# Hyperoxia versus room air in lungs of female C57BL/6 mice

Female C57BL/6 mice received a saline injection and were housed in more than 95% oxygen or in room air for several days, after which whole lungs were frozen for metabolomics. High oxygen drives oxidative stress in the airways and alveoli, and thiol compounds such as cysteine and glutathione are central to the lung's defence. Compounds were measured by reversed-phase LC-MS in negative mode and identified by accurate mass.

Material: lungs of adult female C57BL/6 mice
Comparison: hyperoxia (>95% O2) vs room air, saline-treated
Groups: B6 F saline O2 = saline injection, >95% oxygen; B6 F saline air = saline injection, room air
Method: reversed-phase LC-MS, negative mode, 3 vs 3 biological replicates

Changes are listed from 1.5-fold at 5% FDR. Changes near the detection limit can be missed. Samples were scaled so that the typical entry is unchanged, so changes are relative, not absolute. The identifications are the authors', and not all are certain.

Of 63 compounds tested, 6 were higher and 15 lower in “B6 F saline O2” than in “B6 F saline air”.

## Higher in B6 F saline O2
Cystine  22×, 3/3 agree
Lysine  3.3×, 3/3 agree
Phenylalanine  2.9×, 3/3 agree
N-Acetylcysteine  2.4×, 3/3 agree
Palmitoleic acid  1.8×, 3/3 agree

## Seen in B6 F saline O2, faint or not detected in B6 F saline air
N-Formylmethionine  3/3 replicates

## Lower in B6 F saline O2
Cysteinesulfinic acid  9.6×, 3/3 agree
3-Phosphoglyceric acid  6.1×, 3/3 agree
Xanthine  3.8×, 3/3 agree
IMP  3.4×, 3/3 agree
GMP  3.3×, 3/3 agree
N-Acetylneuraminic acid  3.2×, 3/3 agree
Hydroxypyruvic acid  3.1×, 3/3 agree
S-Adenosylhomocysteine  2.8×, 3/3 agree
Aspartic acid  2.5×, 3/3 agree
Ribose 5-phosphate  2.4×, 3/3 agree
Hypoxanthine  2.3×, 3/3 agree
CMP  2.2×, 3/3 agree
Citramalic acid  2.1×, 3/3 agree
Adenine  1.8×, 3/3 agree
Serine  1.8×, 3/3 agree

Cystine, the oxidized disulfide form of cysteine, rises strongly under hyperoxia together with N-acetylcysteine, while cysteinesulfinic acid falls sharply, pointing to altered cysteine handling. Purine nucleotides and their breakdown products (IMP, GMP, hypoxanthine, xanthine) and the glycolytic and pentose-phosphate intermediates 3-phosphoglyceric acid and ribose 5-phosphate are lower. All names rest on mass matching alone.